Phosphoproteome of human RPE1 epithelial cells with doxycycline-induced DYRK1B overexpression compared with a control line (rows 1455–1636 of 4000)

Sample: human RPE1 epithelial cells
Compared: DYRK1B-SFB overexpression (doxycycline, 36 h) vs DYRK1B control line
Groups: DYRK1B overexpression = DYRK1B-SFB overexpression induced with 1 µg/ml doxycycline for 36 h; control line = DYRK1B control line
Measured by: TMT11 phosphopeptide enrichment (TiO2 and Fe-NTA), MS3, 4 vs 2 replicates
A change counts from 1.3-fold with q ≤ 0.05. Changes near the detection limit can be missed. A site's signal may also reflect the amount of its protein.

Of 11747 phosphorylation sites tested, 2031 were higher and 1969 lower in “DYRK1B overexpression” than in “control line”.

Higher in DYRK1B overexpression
{"symbol": "DBN1", "site": "S381", "accession": "Q16643", "fold change": "1.8×", "replicates agreeing": "4/4"}
{"symbol": "MICALL1", "site": "S414", "accession": "Q8N3F8", "fold change": "1.8×", "replicates agreeing": "4/4"}
{"symbol": "RIPK2", "site": "S363", "accession": "O43353", "fold change": "1.8×", "replicates agreeing": "4/4"}
{"symbol": "MAST4", "site": "S2442", "accession": "O15021", "fold change": "1.8×", "replicates agreeing": "4/4"}
{"symbol": "KHSRP", "site": "T195", "accession": "Q92945", "fold change": "1.8×", "replicates agreeing": "4/4"}
{"symbol": "WDR62", "site": "S49", "accession": "O43379", "fold change": "1.8×", "replicates agreeing": "4/4"}
{"symbol": "MYLK", "site": "S343", "accession": "Q15746", "fold change": "1.8×", "replicates agreeing": "4/4"}
{"symbol": "EPB41L3", "site": "T492", "accession": "Q9Y2J2", "fold change": "1.8×", "replicates agreeing": "4/4"}
{"symbol": "PRRC2B", "site": "S416", "accession": "Q5JSZ5", "fold change": "1.8×", "replicates agreeing": "4/4"}
{"symbol": "PSMA5", "site": "T55", "accession": "P28066", "fold change": "1.8×", "replicates agreeing": "4/4"}
{"symbol": "TMPO", "site": "S385", "accession": "P42167", "fold change": "1.8×", "replicates agreeing": "4/4"}
{"symbol": "FRYL", "site": "S1972", "accession": "O94915", "fold change": "1.8×", "replicates agreeing": "4/4"}
{"symbol": "FHL2", "site": "S238", "accession": "Q14192", "fold change": "1.8×", "replicates agreeing": "4/4"}
{"symbol": "DOCK10", "site": "S1292", "accession": "Q96BY6", "fold change": "1.8×", "replicates agreeing": "4/4"}
{"symbol": "ARHGAP21", "site": "S1861", "accession": "Q5T5U3", "fold change": "1.8×", "replicates agreeing": "4/4"}
{"symbol": "LIMCH1", "site": "S212", "accession": "Q9UPQ0", "fold change": "1.8×", "replicates agreeing": "4/4"}
{"symbol": "SEC31A", "site": "S1163", "accession": "O94979", "fold change": "1.8×", "replicates agreeing": "4/4"}
{"symbol": "AKAP11", "site": "S288", "accession": "Q9UKA4", "fold change": "1.8×", "replicates agreeing": "4/4"}
{"symbol": "PARD3B", "site": "S352", "accession": "Q8TEW8", "fold change": "1.8×", "replicates agreeing": "4/4"}
{"symbol": "GCN1", "site": "S2661", "accession": "Q92616", "fold change": "1.8×", "replicates agreeing": "4/4"}
{"symbol": "KLC4", "site": "S590", "accession": "Q9NSK0", "fold change": "1.8×", "replicates agreeing": "4/4"}
{"symbol": "CLASP2", "site": "S459", "accession": "O75122", "fold change": "1.8×", "replicates agreeing": "4/4"}
{"symbol": "SYNE2", "site": "S2781", "accession": "Q8WXH0", "fold change": "1.8×", "replicates agreeing": "4/4"}
{"symbol": "WDR77", "site": "T5", "accession": "Q9BQA1", "fold change": "1.8×", "replicates agreeing": "4/4"}
{"symbol": "TOR1AIP1", "site": "T220", "accession": "Q5JTV8", "fold change": "1.8×", "replicates agreeing": "4/4"}
{"symbol": "USP36", "site": "S463", "accession": "Q9P275", "fold change": "1.8×", "replicates agreeing": "4/4"}
{"symbol": "BICD1", "site": "S570", "accession": "Q96G01", "fold change": "1.8×", "replicates agreeing": "4/4"}
{"symbol": "SPECC1", "site": "S810", "accession": "Q5M775", "fold change": "1.8×", "replicates agreeing": "4/4"}
{"symbol": "CTNNB1", "site": "T551", "accession": "P35222", "fold change": "1.8×", "replicates agreeing": "4/4"}
{"symbol": "AP2B1", "site": "Y6", "accession": "P63010", "fold change": "1.8×", "replicates agreeing": "4/4"}
{"symbol": "PEAK1", "site": "S648", "accession": "Q9H792", "fold change": "1.8×", "replicates agreeing": "4/4"}
{"symbol": "PCDH7", "site": "S998", "accession": "O60245", "fold change": "1.8×", "replicates agreeing": "4/4"}
{"symbol": "CDK18", "site": "S89", "accession": "Q07002", "fold change": "1.8×", "replicates agreeing": "4/4"}
{"symbol": "MAP1B", "site": "S1772", "accession": "P46821", "fold change": "1.8×", "replicates agreeing": "4/4"}
{"symbol": "NLGN2", "site": "S713", "accession": "Q8NFZ4", "fold change": "1.8×", "replicates agreeing": "4/4"}
{"symbol": "ANKRD28", "site": "S1011", "accession": "O15084", "fold change": "1.8×", "replicates agreeing": "4/4"}
{"symbol": "HIRA", "site": "S549", "accession": "P54198", "fold change": "1.8×", "replicates agreeing": "4/4"}
{"symbol": "PXN", "site": "S85", "accession": "P49023", "fold change": "1.8×", "replicates agreeing": "4/4"}
{"symbol": "CDC42EP3", "site": "S134", "accession": "Q9UKI2", "fold change": "1.8×", "replicates agreeing": "4/4"}
{"symbol": "GTF2F1", "site": "S442", "accession": "P35269", "fold change": "1.8×", "replicates agreeing": "4/4"}
{"symbol": "TRIP10", "site": "S298", "accession": "Q15642", "fold change": "1.8×", "replicates agreeing": "4/4"}
{"symbol": "AHDC1", "site": "S503", "accession": "Q5TGY3", "fold change": "1.8×", "replicates agreeing": "4/4"}
{"symbol": "ERBIN", "site": "T485", "accession": "Q96RT1", "fold change": "1.8×", "replicates agreeing": "4/4"}
{"symbol": "FAM110B", "site": "S301", "accession": "Q8TC76", "fold change": "1.8×", "replicates agreeing": "4/4"}
{"symbol": "PI4KB", "site": "S277", "accession": "Q9UBF8", "fold change": "1.8×", "replicates agreeing": "4/4"}
{"symbol": "B4GALT1", "site": "S74", "accession": "P15291", "fold change": "1.8×", "replicates agreeing": "4/4"}
{"symbol": "MAP1A", "site": "S2106", "accession": "P78559", "fold change": "1.8×", "replicates agreeing": "4/4"}
{"symbol": "SH3KBP1", "site": "S587", "accession": "Q96B97", "fold change": "1.8×", "replicates agreeing": "4/4"}
{"symbol": "PALLD", "site": "S893", "accession": "Q8WX93", "fold change": "1.8×", "replicates agreeing": "4/4"}
{"symbol": "PEAK1", "site": "S214", "accession": "Q9H792", "fold change": "1.8×", "replicates agreeing": "4/4"}
{"symbol": "TANC1", "site": "S67", "accession": "Q9C0D5", "fold change": "1.8×", "replicates agreeing": "4/4"}
{"symbol": "OSBPL3", "site": "T249", "accession": "Q9H4L5", "fold change": "1.8×", "replicates agreeing": "4/4"}
{"symbol": "TP53BP1", "site": "S834", "accession": "Q12888", "fold change": "1.8×", "replicates agreeing": "4/4"}
{"symbol": "APBB2", "site": "S123", "accession": "Q92870", "fold change": "1.8×", "replicates agreeing": "4/4"}
{"symbol": "MPRIP", "site": "S977", "accession": "Q6WCQ1", "fold change": "1.8×", "replicates agreeing": "4/4"}
{"symbol": "PDLIM1", "site": "S90", "accession": "O00151", "fold change": "1.8×", "replicates agreeing": "4/4"}
{"symbol": "DLG5", "site": "S1334", "accession": "Q8TDM6", "fold change": "1.8×", "replicates agreeing": "4/4"}
{"symbol": "SCRIB", "site": "S1486", "accession": "Q14160", "fold change": "1.8×", "replicates agreeing": "4/4"}
{"symbol": "NR2C2", "site": "S219", "accession": "P49116", "fold change": "1.8×", "replicates agreeing": "4/4"}
{"symbol": "RAB11A", "site": "S190", "accession": "P62491", "fold change": "1.8×", "replicates agreeing": "4/4"}
{"symbol": "MSN", "site": "S407", "accession": "P26038", "fold change": "1.8×", "replicates agreeing": "4/4"}
{"symbol": "RBM26", "site": "S691", "accession": "Q5T8P6", "fold change": "1.8×", "replicates agreeing": "4/4"}
{"symbol": "SYNJ1", "site": "S1178", "accession": "O43426", "fold change": "1.8×", "replicates agreeing": "4/4"}
{"symbol": "GRSF1", "site": "S335", "accession": "Q12849", "fold change": "1.8×", "replicates agreeing": "4/4"}
{"symbol": "EIF4B", "site": "S359", "accession": "P23588", "fold change": "1.8×", "replicates agreeing": "4/4"}
{"symbol": "BACH1", "site": "S445", "accession": "O14867", "fold change": "1.8×", "replicates agreeing": "4/4"}
{"symbol": "ARHGAP35", "site": "S589", "accession": "Q9NRY4", "fold change": "1.8×", "replicates agreeing": "4/4"}
{"symbol": "STIM1", "site": "S616", "accession": "Q13586", "fold change": "1.8×", "replicates agreeing": "4/4"}
{"symbol": "WDR20", "site": "S434", "accession": "Q8TBZ3", "fold change": "1.8×", "replicates agreeing": "4/4"}
{"symbol": "ARFGAP1", "site": "S345", "accession": "Q8N6T3", "fold change": "1.8×", "replicates agreeing": "4/4"}
{"symbol": "CDC42EP3", "site": "S100", "accession": "Q9UKI2", "fold change": "1.8×", "replicates agreeing": "4/4"}
{"symbol": "RNF169", "site": "S403", "accession": "Q8NCN4", "fold change": "1.8×", "replicates agreeing": "4/4"}
{"symbol": "GIPC1", "site": "T238", "accession": "O14908", "fold change": "1.8×", "replicates agreeing": "4/4"}
{"symbol": "RNF25", "site": "S450", "accession": "Q96BH1", "fold change": "1.8×", "replicates agreeing": "4/4"}
{"symbol": "LIMCH1", "site": "S875", "accession": "Q9UPQ0", "fold change": "1.8×", "replicates agreeing": "4/4"}
{"symbol": "BMPR2", "site": "S863", "accession": "Q13873", "fold change": "1.8×", "replicates agreeing": "4/4"}
{"symbol": "TMEM43", "site": "S7", "accession": "Q9BTV4", "fold change": "1.8×", "replicates agreeing": "4/4"}
{"symbol": "AGFG1", "site": "S167", "accession": "P52594", "fold change": "1.8×", "replicates agreeing": "4/4"}
{"symbol": "HCFC1", "site": "S411", "accession": "P51610", "fold change": "1.8×", "replicates agreeing": "4/4"}
{"symbol": "TOP1", "site": "S10", "accession": "P11387", "fold change": "1.8×", "replicates agreeing": "4/4"}
{"symbol": "PHF8", "site": "S1021", "accession": "Q9UPP1", "fold change": "1.8×", "replicates agreeing": "4/4"}
{"symbol": "UFD1", "site": "S299", "accession": "Q92890", "fold change": "1.8×", "replicates agreeing": "4/4"}
{"symbol": "HUWE1", "site": "S3752", "accession": "Q7Z6Z7", "fold change": "1.8×", "replicates agreeing": "4/4"}
{"symbol": "PGM5", "site": "S122", "accession": "Q15124", "fold change": "1.8×", "replicates agreeing": "4/4"}
{"symbol": "WIPF1", "site": "S340", "accession": "O43516", "fold change": "1.8×", "replicates agreeing": "4/4"}
{"symbol": "PPP2R5E", "site": "S34", "accession": "Q16537", "fold change": "1.8×", "replicates agreeing": "4/4"}
{"symbol": "FBXW5", "site": "S284", "accession": "Q969U6", "fold change": "1.8×", "replicates agreeing": "4/4"}
{"symbol": "MN1", "site": "S1081", "accession": "Q10571", "fold change": "1.8×", "replicates agreeing": "4/4"}
{"symbol": "LSM12", "site": "T75", "accession": "Q3MHD2", "fold change": "1.8×", "replicates agreeing": "4/4"}
{"symbol": "HDAC7", "site": "S155", "accession": "Q8WUI4", "fold change": "1.8×", "replicates agreeing": "4/4"}
{"symbol": "EI24", "site": "S46", "accession": "O14681", "fold change": "1.8×", "replicates agreeing": "4/4"}

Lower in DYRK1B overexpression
{"gene name": "PSMD4", "residue": "S256", "accession": "P55036", "fold change": "1.8×", "replicates agreeing": "4/4"}
{"gene name": "ZNF609", "residue": "T746", "accession": "O15014", "fold change": "1.8×", "replicates agreeing": "4/4"}
{"gene name": "COPS3", "residue": "S407", "accession": "Q9UNS2", "fold change": "1.8×", "replicates agreeing": "4/4"}
{"gene name": "CXXC5", "residue": "T53", "accession": "Q7LFL8", "fold change": "1.8×", "replicates agreeing": "4/4"}
{"gene name": "WAPL", "residue": "S231", "accession": "Q7Z5K2", "fold change": "1.8×", "replicates agreeing": "4/4"}
{"gene name": "RBL1", "residue": "S640", "accession": "P28749", "fold change": "1.8×", "replicates agreeing": "4/4"}
{"gene name": "BAZ2A", "residue": "S509", "accession": "Q9UIF9", "fold change": "1.8×", "replicates agreeing": "4/4"}
{"gene name": "EHMT2", "residue": "S119", "accession": "Q96KQ7", "fold change": "1.8×", "replicates agreeing": "4/4"}
{"gene name": "TNPO2", "residue": "S22", "accession": "O14787", "fold change": "1.8×", "replicates agreeing": "4/4"}
{"gene name": "CLIP2", "residue": "S292", "accession": "Q9UDT6", "fold change": "1.8×", "replicates agreeing": "4/4"}
{"gene name": "EHBP1", "residue": "S710", "accession": "Q8NDI1", "fold change": "1.8×", "replicates agreeing": "4/4"}
{"gene name": "AHNAK", "residue": "S3412", "accession": "Q09666", "fold change": "1.8×", "replicates agreeing": "4/4"}
{"gene name": "DDI2", "residue": "S106", "accession": "Q5TDH0", "fold change": "1.8×", "replicates agreeing": "4/4"}
{"gene name": "TRIM44", "residue": "S336", "accession": "Q96DX7", "fold change": "1.8×", "replicates agreeing": "4/4"}
{"gene name": "SRRM2", "residue": "T1003", "accession": "Q9UQ35", "fold change": "1.8×", "replicates agreeing": "4/4"}
{"gene name": "TNKS1BP1", "residue": "S1533", "accession": "Q9C0C2", "fold change": "1.8×", "replicates agreeing": "4/4"}
{"gene name": "EBNA1BP2", "residue": "S270", "accession": "Q99848", "fold change": "1.8×", "replicates agreeing": "4/4"}
{"gene name": "GIT1", "residue": "S388", "accession": "Q9Y2X7", "fold change": "1.8×", "replicates agreeing": "4/4"}
{"gene name": "MSH6", "residue": "S309", "accession": "P52701", "fold change": "1.8×", "replicates agreeing": "4/4"}
{"gene name": "RTN4", "residue": "S11", "accession": "Q9NQC3", "fold change": "1.8×", "replicates agreeing": "4/4"}
{"gene name": "ERCC6L", "residue": "S1069", "accession": "Q2NKX8", "fold change": "1.8×", "replicates agreeing": "4/4"}
{"gene name": "CHD1", "residue": "S90", "accession": "O14646", "fold change": "1.8×", "replicates agreeing": "4/4"}
{"gene name": "CDCA5", "residue": "S75", "accession": "Q96FF9", "fold change": "1.8×", "replicates agreeing": "4/4"}
{"gene name": "ZEB2", "residue": "S1122", "accession": "O60315", "fold change": "1.8×", "replicates agreeing": "4/4"}
{"gene name": "CENPB", "residue": "S156", "accession": "P07199", "fold change": "1.8×", "replicates agreeing": "4/4"}
{"gene name": "CDC42BPA", "residue": "T1606", "accession": "Q5VT25", "fold change": "1.8×", "replicates agreeing": "4/4"}
{"gene name": "MAP7D1", "residue": "S460", "accession": "Q3KQU3", "fold change": "1.8×", "replicates agreeing": "4/4"}
{"gene name": "DLC1", "residue": "S941", "accession": "Q96QB1", "fold change": "1.8×", "replicates agreeing": "4/4"}
{"gene name": "SCRN2", "residue": "T52", "accession": "Q96FV2", "fold change": "1.8×", "replicates agreeing": "4/4"}
{"gene name": "ARGLU1", "residue": "S60", "accession": "Q9NWB6", "fold change": "1.8×", "replicates agreeing": "4/4"}
{"gene name": "NEDD4L", "residue": "S464", "accession": "Q96PU5", "fold change": "1.8×", "replicates agreeing": "4/4"}
{"gene name": "WEE1", "residue": "T190", "accession": "P30291", "fold change": "1.8×", "replicates agreeing": "4/4"}
{"gene name": "CCDC86", "residue": "S102", "accession": "Q9H6F5", "fold change": "1.8×", "replicates agreeing": "4/4"}
{"gene name": "FBXO28", "residue": "S344", "accession": "Q9NVF7", "fold change": "1.8×", "replicates agreeing": "4/4"}
{"gene name": "ACIN1", "residue": "S243", "accession": "Q9UKV3", "fold change": "1.7×", "replicates agreeing": "4/4"}
{"gene name": "PHF3", "residue": "S1133", "accession": "Q92576", "fold change": "1.7×", "replicates agreeing": "4/4"}
{"gene name": "GOLM1", "residue": "T255", "accession": "Q8NBJ4", "fold change": "1.7×", "replicates agreeing": "4/4"}
{"gene name": "ZC3H7B", "residue": "S364", "accession": "Q9UGR2", "fold change": "1.7×", "replicates agreeing": "4/4"}
{"gene name": "PHF10", "residue": "S327", "accession": "Q8WUB8", "fold change": "1.7×", "replicates agreeing": "4/4"}
{"gene name": "POLA2", "residue": "T127", "accession": "Q14181", "fold change": "1.7×", "replicates agreeing": "4/4"}
{"gene name": "INTS10", "residue": "S233", "accession": "Q9NVR2", "fold change": "1.7×", "replicates agreeing": "4/4"}
{"gene name": "SCAF1", "residue": "S548", "accession": "Q9H7N4", "fold change": "1.7×", "replicates agreeing": "4/4"}
{"gene name": "SMTN", "residue": "S277", "accession": "P53814", "fold change": "1.7×", "replicates agreeing": "4/4"}
{"gene name": "GATAD2A", "residue": "S340", "accession": "Q86YP4", "fold change": "1.7×", "replicates agreeing": "4/4"}
{"gene name": "PCGF6", "residue": "S115", "accession": "Q9BYE7", "fold change": "1.7×", "replicates agreeing": "4/4"}
{"gene name": "RPLP2", "residue": "S102", "accession": "P05387", "fold change": "1.7×", "replicates agreeing": "4/4"}
{"gene name": "RPLP1", "residue": "S101", "accession": "P05386", "fold change": "1.7×", "replicates agreeing": "4/4"}
{"gene name": "DCUN1D4", "residue": "S71", "accession": "Q92564", "fold change": "1.7×", "replicates agreeing": "4/4"}
{"gene name": "ZNF629", "residue": "S28", "accession": "Q9UEG4", "fold change": "1.7×", "replicates agreeing": "4/4"}
{"gene name": "DCLK2", "residue": "S347", "accession": "Q8N568", "fold change": "1.7×", "replicates agreeing": "4/4"}
{"gene name": "PCBP1", "residue": "S173", "accession": "Q15365", "fold change": "1.7×", "replicates agreeing": "4/4"}
{"gene name": "MAP3K4", "residue": "S1228", "accession": "Q9Y6R4", "fold change": "1.7×", "replicates agreeing": "4/4"}
{"gene name": "DBNL", "residue": "S283", "accession": "Q9UJU6", "fold change": "1.7×", "replicates agreeing": "4/4"}
{"gene name": "DDX10", "residue": "S7", "accession": "Q13206", "fold change": "1.7×", "replicates agreeing": "4/4"}
{"gene name": "BRAP", "residue": "T99", "accession": "Q7Z569", "fold change": "1.7×", "replicates agreeing": "4/4"}
{"gene name": "TP53BP1", "residue": "S1426", "accession": "Q12888", "fold change": "1.7×", "replicates agreeing": "4/4"}
{"gene name": "HDAC2", "residue": "S424", "accession": "Q92769", "fold change": "1.7×", "replicates agreeing": "4/4"}
{"gene name": "R3HCC1", "residue": "S236", "accession": "Q9Y3T6", "fold change": "1.7×", "replicates agreeing": "4/4"}
{"gene name": "ELL2", "residue": "S305", "accession": "O00472", "fold change": "1.7×", "replicates agreeing": "4/4"}
{"gene name": "DACT1", "residue": "S485", "accession": "Q9NYF0", "fold change": "1.7×", "replicates agreeing": "4/4"}
{"gene name": "MPDZ", "residue": "S483", "accession": "O75970", "fold change": "1.7×", "replicates agreeing": "4/4"}
{"gene name": "ITPRID2", "residue": "T87", "accession": "P28290", "fold change": "1.7×", "replicates agreeing": "4/4"}
{"gene name": "NAV1", "residue": "S474", "accession": "Q8NEY1", "fold change": "1.7×", "replicates agreeing": "4/4"}
{"gene name": "CDC25B", "residue": "T355", "accession": "P30305", "fold change": "1.7×", "replicates agreeing": "4/4"}
{"gene name": "BPTF", "residue": "S763", "accession": "Q12830", "fold change": "1.7×", "replicates agreeing": "4/4"}
{"gene name": "DLGAP4", "residue": "S683", "accession": "Q9Y2H0", "fold change": "1.7×", "replicates agreeing": "4/4"}
{"gene name": "SAMD1", "residue": "T107", "accession": "Q6SPF0", "fold change": "1.7×", "replicates agreeing": "4/4"}
{"gene name": "SETD1A", "residue": "S1103", "accession": "O15047", "fold change": "1.7×", "replicates agreeing": "4/4"}
{"gene name": "SART1", "residue": "S448", "accession": "O43290", "fold change": "1.7×", "replicates agreeing": "4/4"}
{"gene name": "ATRX", "residue": "S598", "accession": "P46100", "fold change": "1.7×", "replicates agreeing": "4/4"}
{"gene name": "GTF3C1", "residue": "T1873", "accession": "Q12789", "fold change": "1.7×", "replicates agreeing": "4/4"}
{"gene name": "ARFGEF1", "residue": "S1569", "accession": "Q9Y6D6", "fold change": "1.7×", "replicates agreeing": "4/4"}
{"gene name": "EPB41L3", "residue": "T469", "accession": "Q9Y2J2", "fold change": "1.7×", "replicates agreeing": "4/4"}
{"gene name": "SUV39H1", "residue": "S391", "accession": "O43463", "fold change": "1.7×", "replicates agreeing": "4/4"}
{"gene name": "RETREG2", "residue": "T330", "accession": "Q8NC44", "fold change": "1.7×", "replicates agreeing": "4/4"}
{"gene name": "ARHGEF11", "residue": "T1462", "accession": "O15085", "fold change": "1.7×", "replicates agreeing": "4/4"}
{"gene name": "STMN1", "residue": "S16", "accession": "P16949", "fold change": "1.7×", "replicates agreeing": "4/4"}
{"gene name": "COBLL1", "residue": "S438", "accession": "Q53SF7", "fold change": "1.7×", "replicates agreeing": "4/4"}
{"gene name": "MDC1", "residue": "S995", "accession": "Q14676", "fold change": "1.7×", "replicates agreeing": "4/4"}
{"gene name": "PHF8", "residue": "S120", "accession": "Q9UPP1", "fold change": "1.7×", "replicates agreeing": "4/4"}
{"gene name": "PAK1", "residue": "T230", "accession": "Q13153", "fold change": "1.7×", "replicates agreeing": "4/4"}
{"gene name": "RAPGEF1", "residue": "S360", "accession": "Q13905", "fold change": "1.7×", "replicates agreeing": "4/4"}
{"gene name": "SLCO4A1", "residue": "S40", "accession": "Q96BD0", "fold change": "1.7×", "replicates agreeing": "4/4"}
{"gene name": "CHD4", "residue": "S1531", "accession": "Q14839", "fold change": "1.7×", "replicates agreeing": "4/4"}
{"gene name": "TOR1AIP1", "residue": "S315", "accession": "Q5JTV8", "fold change": "1.7×", "replicates agreeing": "4/4"}
{"gene name": "MAFK", "residue": "S25", "accession": "O60675", "fold change": "1.7×", "replicates agreeing": "4/4"}
{"gene name": "SCAF1", "residue": "T976", "accession": "Q9H7N4", "fold change": "1.7×", "replicates agreeing": "4/4"}
{"gene name": "ATG13", "residue": "S361", "accession": "O75143", "fold change": "1.7×", "replicates agreeing": "4/4"}
{"gene name": "NCOR2", "residue": "S1479", "accession": "Q9Y618", "fold change": "1.7×", "replicates agreeing": "4/4"}
{"gene name": "KCTD12", "residue": "S187", "accession": "Q96CX2", "fold change": "1.7×", "replicates agreeing": "4/4"}
{"gene name": "DLC1", "residue": "S577", "accession": "Q96QB1", "fold change": "1.7×", "replicates agreeing": "4/4"}